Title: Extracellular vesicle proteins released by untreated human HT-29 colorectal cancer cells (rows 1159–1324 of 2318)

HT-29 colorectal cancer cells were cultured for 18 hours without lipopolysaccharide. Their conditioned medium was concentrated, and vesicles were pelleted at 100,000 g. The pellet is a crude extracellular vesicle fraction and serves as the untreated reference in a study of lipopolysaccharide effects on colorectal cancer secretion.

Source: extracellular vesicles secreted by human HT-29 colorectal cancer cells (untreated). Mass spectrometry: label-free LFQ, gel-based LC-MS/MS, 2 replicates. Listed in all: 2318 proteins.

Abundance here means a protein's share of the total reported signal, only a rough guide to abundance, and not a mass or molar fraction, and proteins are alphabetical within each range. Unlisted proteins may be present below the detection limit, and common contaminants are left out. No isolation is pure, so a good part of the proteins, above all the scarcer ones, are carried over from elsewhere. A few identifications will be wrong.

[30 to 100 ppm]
gene	protein_id	known_location
ABCC1	P33527	cell membrane and basolateral cell membrane
ABCC4	O15439	basolateral cell membrane and apical cell membrane
ABHD14B	Q96IU4	cytoplasm and nucleus
ACBD3	Q9H3P7	Golgi and mitochondrion
ACOT7	O00154	cytoplasm and cytosol
ADAM17	P78536	cell membrane
ADAM9	Q13443	cell membrane and secreted
ADD1/ADD2	P35611	cytoplasm and cytoskeleton
ADD3	Q9UEY8	cytoplasm and cytoskeleton
ADSS2/ADSS1	P30520	cytoplasm and mitochondrion
AGO2	Q9UKV8	cytoplasm and p-body
AIP	O00170	cytoplasm
ALYREF	Q86V81	nucleus and cytoplasm
ANO6	Q4KMQ2	cell membrane
ANXA10	Q9UJ72	
AP1G1	O43747	Golgi and cytoplasmic vesicle
AP2S1	P53680	cell membrane and membrane
APEX1	P27695	nucleus and nucleolus
AREG	P15514	membrane
ARF5	P84085	Golgi and cytoplasm
ARHGAP1	Q07960	cytoplasm
BZW2	Q9Y6E2	cytoplasm
CALB2/CALB1	P22676	synapse and cell projection
CANX/CLGN	P27824	endoplasmic reticulum and mitochondrion
CHMP6	Q96FZ7	endomembrane system and endosome membrane
CHORDC1	Q9UHD1	
CLDN2	P57739	cell junction and tight junction
CLSTN3	Q9BQT9	postsynaptic cell membrane and endoplasmic reticulum
COPS6	Q7L5N1	nucleus and cytoplasm
CRKL	P46109	
CSNK1A1/CSNK1A1L	P48729	cytoplasm and cytoskeleton
CSTF1	Q05048	nucleus
CXCR4	P61073	cell membrane and cell junction
DCPS	Q96C86	cytoplasm and nucleus
DCTPP1	Q9H773	mitochondrion and nucleus
DDT/DDTL	P30046	cytoplasm
DLD	P09622	mitochondrion and nucleus
DNAJB1	P25685	cytoplasm and nucleus
DNAJC7	Q99615	cytoplasm and nucleus
DNPEP	Q9ULA0	cytoplasm
DRG1	Q9Y295	nucleus and cytoplasm
DSC2	Q02487	cell membrane and cell junction
EEF1A2	Q05639	endoplasmic reticulum
EIF4A2	Q14240	
EIF4G1	Q04637	cytoplasm and nucleus
EIF4H	Q15056	cytoplasm and perinuclear region
EIF5B	O60841	cytoplasm
ELOB	Q15370	nucleus
ELOC	Q15369	nucleus
EML2	O95834	cytoplasm and cytoskeleton
EPHA4	P54764	cell membrane and cell projection
EPS8L1	Q8TE68	cytoplasm
ERBB2/ERBB4	P04626	cell membrane and cell projection
ERBIN	Q96RT1	cell junction and hemidesmosome
FAS	P25445	cell membrane and membrane raft
FERMT1	Q9BQL6	cytoplasm and cytoskeleton
FH	P07954	mitochondrion and cytoplasm
FHL2	Q14192	cytoplasm and nucleus
FLII	Q13045	nucleus and cytoplasm
FUCA1	P04066	lysosome
G3BP1	Q13283	cytoplasm and cytosol
GCA	P28676	cytoplasm and cytoplasmic granule membrane
GLA	P06280	lysosome
GNAO1	P09471	cell membrane and membrane
GNAQ	P50148	cell membrane and Golgi
GNPDA1	P46926	cytoplasm
GNPNAT1	Q96EK6	Golgi and endosome membrane
GPX2	P18283	cytoplasm and cytosol
GRHPR	Q9UBQ7	
HEBP2	Q9Y5Z4	cytoplasm and mitochondrion
HNRNPDL	O14979	nucleus and cytoplasm
HNRNPH3	P31942	nucleus
HPCAL1/HPCA/NCALD	P37235	membrane
HSD17B10	Q99714	mitochondrion
HSPA13	P48723	microsome and endoplasmic reticulum
HSPA4L	O95757	cytoplasm and nucleus
IDI1/IDI2	Q13907	peroxisome
ILK	Q13418	cell junction and focal adhesion
ISOC1	Q96CN7	
ITPA	Q9BY32	cytoplasm
KIAA0319L	Q8IZA0	cytoplasmic granule membrane and Golgi
KPNA4	O00629	cytoplasm and nucleus
LCP1	P13796	cytoplasm and cytoskeleton
LRRC1	Q9BTT6	cytoplasm and membrane
LRRC47	Q8N1G4	
LRRC8A	Q8IWT6	cell membrane and lysosome
LRRFIP1	Q32MZ4	nucleus and cytoplasm
MAP4K4	O95819	cytoplasm
MGAT5/CCDC126	Q09328	Golgi and secreted
MLEC	Q14165	endoplasmic reticulum
MPZL2	O60487	membrane
MTPN	P58546	cytoplasm and nucleus
MTREX	P42285	nucleus and nucleoplasm
MUC13	Q9H3R2	cell membrane and apical cell membrane
MYL3/MYL4	P08590	
NAA10/NAA11	P41227	cytoplasm and nucleus
NAA50	Q9GZZ1	cytoplasm and nucleus
NCSTN	Q92542	membrane and cytoplasmic vesicle membrane
NF1	P21359	nucleus and nucleolus
NHSL3	Q9P206	
NMT1/NMT2	P30419	cytoplasm and cytosol
NOTCH1	P46531	cell membrane and late endosome membrane
NPTN	Q9Y639	cell membrane and postsynaptic density
NSF	P46459	cytoplasm
OSBP	P22059	cytoplasm and cytosol
PFAS	O15067	cytoplasm
PFDN1	O60925	
PFDN5	Q99471	nucleus and cytoplasm
PFKM	P08237	cytoplasm
PGRMC1	O00264	microsome membrane and smooth endoplasmic reticulum membrane
PPP1R7	Q15435	nucleus
PREP	P48147	cytoplasm
PRSS23	O95084	secreted
PSMC3	P17980	cytoplasm and nucleus
PSMD10	O75832	cytoplasm and nucleus
PSMD8	P48556	
PSMD9	O00233	
PSPC1	Q8WXF1	nucleus and nucleolus
PTPA	Q15257	cytoplasm and nucleus
PTPRJ	Q12913	cell membrane and cell projection
QDPR	P09417	
RAB18	Q9NP72	endoplasmic reticulum and Golgi
RAB5B	P61020	cell membrane and early endosome membrane
RASA3	Q14644	cell membrane
ROR1	Q01973	membrane and cell projection
RPIA	P49247	
RPS28	P62857	cytoplasm and cytosol
RRBP1	Q9P2E9	endoplasmic reticulum
RSU1	Q15404	
SAE1	Q9UBE0	nucleus
SARNP	P82979	nucleus
SCAMP3	O14828	membrane
SEPTIN10	Q9P0V9	cytoplasm and cytoskeleton
SERINC1	Q9NRX5	endoplasmic reticulum
SERPINB5	P36952	secreted and extracellular space
SMC3	Q9UQE7	nucleus and chromosome
SNRNP70	P08621	nucleus and nucleoplasm
SNRPA1	P09661	nucleus
SNTB2	Q13425	membrane and cytoplasmic vesicle
SNX12	Q9UMY4	membrane
SNX2	O60749	early endosome membrane and cell projection
SNX3	O60493	early endosome and cytoplasmic vesicle
SRP14	P37108	cytoplasm
SRP68	Q9UHB9	cytoplasm and nucleus
SSRP1	Q08945	nucleus and nucleolus
STAM	Q92783	cytoplasm and early endosome membrane
STMN1	P16949	cytoplasm and cytoskeleton
STRA6	Q9BX79	cell membrane
STX3	Q13277	apical cell membrane and nucleus
STX7	O15400	early endosome membrane
TAF15	Q92804	nucleus and cytoplasm
TARDBP	Q13148	nucleus and cytoplasm
TNFRSF21	O75509	cell membrane
TOR1B	O14657	endoplasmic reticulum and nucleus
TPBG	Q13641	cell membrane
TRIM25	Q14258	cytoplasm and stress granule
TSPAN3	O60637	membrane
TUBA1C	Q9BQE3	cytoplasm and cytoskeleton
TUBA4A	P68366	cytoplasm and cytoskeleton
TXNDC5	Q8NBS9	endoplasmic reticulum
USP7	Q93009	nucleus and cytoplasm
VDAC1	P21796	mitochondrion and cell membrane
VPS26A	O75436	cytoplasm and endosome membrane
VSIG10L	Q86VR7	membrane
WASF2	Q9Y6W5	cytoplasm and cytoskeleton
XPO7	Q9UIA9	cytoplasm and nucleus